Fmo3 (Flavin-containing monooxygenase 3), Mus musculus

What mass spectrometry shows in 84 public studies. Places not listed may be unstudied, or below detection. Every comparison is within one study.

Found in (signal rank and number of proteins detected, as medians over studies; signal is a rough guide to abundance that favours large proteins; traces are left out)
• trachea; no. 73 of 1300 (1 study)
• aortic root; no. 260 of 2400 (1 study)
• thoracic aorta; no. 610 of 7900 (1 study)
• superior mesenteric artery; no. 370 of 2400 (1 study)
• liver; no. 560 of 4300 (37 studies, middle half 290 to 1000)
• alveolar type 2 cells; no. 560 of 3700 (1 study)
• aorta; no. 670 of 3600 (5 studies, 600 to 2000)
• hepatocytes; no. 1100 of 4900 (2 studies, 280 to 2000)
• lung; no. 1300 of 5700 (17 studies, middle half 830 to 1700)
• aortic arch; no. 960 of 1900 (2 studies, 520 to 1400)
• sperm; no. 2500 of 4600 (2 studies, 2400 to 2600)
• pericytes; no. 2700 of 5000 (1 study)
• heart; no. 3000 of 6000 (2 studies, 2900 to 3100)
• visceral adipose tissue; no. 4000 of 8700 (1 study)
• skeletal muscle; no. 3200 of 4600 (1 study)

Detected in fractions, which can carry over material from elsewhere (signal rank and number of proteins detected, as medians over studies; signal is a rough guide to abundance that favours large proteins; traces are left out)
• lung, integral membranes; no. 120 of 2200 (1 study)
• liver, cytoplasm; no. 250 of 6600 (1 study)
• bronchoalveolar lavage fluid, extracellular vesicles; no. 60 of 330 (1 study)
• primary hepatocytes, insoluble fraction; no. 160 of 2200 (1 study)
• liver, nuclear extract; no. 280 of 6500 (1 study)
• lung, extracellular vesicles; no. 240 of 2600 (1 study)
• liver, mitochondria; no. 280 of 1500 (2 studies, 100 to 460)
• kidney, nuclear extract; no. 660 of 7200 (1 study)
• lung, nuclear extract; no. 2000 of 7400 (1 study)

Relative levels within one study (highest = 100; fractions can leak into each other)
• lung 100

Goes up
• SEKI melanoma xenograft cachexia vs tumour-free controls, females [liver of BALB/c nude mice]: 1.3-fold (n=2)
• SEKI melanoma xenograft cachexia vs tumour-free controls, males [liver of BALB/c nude mice]: 1.6-fold (n=2)
• 4 weeks vs 1 week of age [liver of C57BL/6J mice]: 27-fold (n=10)
• liver-specific Lonp1 knockout vs wild type [liver of mice]: 8.8-fold (n=3)
• pirfenidone vs vehicle in Nedd4-2 conditional knockout mice [lungs of adult mice with doxycycline-inducible Nedd4-2 deletion in lung epithelial cells and littermate controls]: 1.7-fold (n=8)

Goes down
• angiotensin II infusion vs saline [aorta segments of adult male Ldlr-/- mice]: 2.1-fold (n=48)
• high-fat diet vs regular chow diet, 3 months [aorta of Ldlr-deficient mice]: 1.8-fold (n=4)
• high-fat diet vs regular chow diet, 6 months [aorta of Ldlr-deficient mice]: 1.7-fold (n=4)
• HPRT1 DsiRNA lipid nanoparticles vs no lipid nanoparticles, wild type [liver of mice]: 1.5-fold (n=3)
• HPRT1 DsiRNA lipid nanoparticles vs no lipid nanoparticles, LDLR knockout [liver of mice]: 1.6-fold (n=3)
• hepatocyte Tsc1 knockout with RagA GTP vs wild type [livers of adult female mice after 24 h fasting]: 4-fold (n=4)
• Nedd4-2 conditional knockout vs control, both on vehicle food [lungs of adult mice with doxycycline-inducible Nedd4-2 deletion in lung epithelial cells and littermate controls]: 1.9-fold (n=8)
• LPS vs saline control [lung of adult male C57BL/6 mice]: 1.7-fold (n=3)
• LPS plus insulin vs saline control [lung of adult male C57BL/6 mice]: 1.8-fold (n=3)
• bleomycin-induced fibrosis at day 28 vs healthy day 0 [lung tissue of mice]: 2-fold (n=4)
• bleomycin vs saline, in Vcan heterozygous mice [lung tissue of mice]: 3.4-fold (n=3)
• bleomycin (21 days) vs PBS, in wild type [lung of adult C57BL/6J mice]: 1.5-fold (n=3)
• 4F mini-oocytes (day 21) vs in vivo fully grown oocytes [oocyte-like cells (mini-oocytes) induced in culture from mouse embryonic stem cells vs fully grown oocytes collected from ovaries of mice]: quantified only in In vivo oocytes (n=3)
• 8F mini-oocytes (day 21) vs in vivo fully grown oocytes [oocyte-like cells (mini-oocytes) induced in culture from mouse embryonic stem cells vs fully grown oocytes collected from ovaries of mice]: quantified only in In vivo oocytes (n=3)
• siRNA knockdown vs negative control siRNA [cultured NG2-positive pericytes from mouse skin]: 1.7-fold (n=3)
• Tmem232 knockout vs wild type [sperm from the cauda epididymis of 8-week-old male mice]: 1.8-fold (n=3)
• smooth muscle-specific LRP1 knockout vs wild type [superior mesenteric artery of 14-week-old mice]: 3.5-fold (n=4)

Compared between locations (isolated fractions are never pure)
• kidney vs liver, ZT4 [Mus musculus nuclear extract]: 2.5-fold lower (n=3)
• lung vs kidney [Mus musculus]: quantified only in lung (n=3)
• lung vs liver [Mus musculus membranes]: 2.6-fold lower (n=3)
• lung vs liver, ZT7 [Mus musculus nuclear extract]: 4.7-fold lower (n=3)
• lung vs liver, ZT10 [Mus musculus nuclear extract]: 14-fold lower (n=3)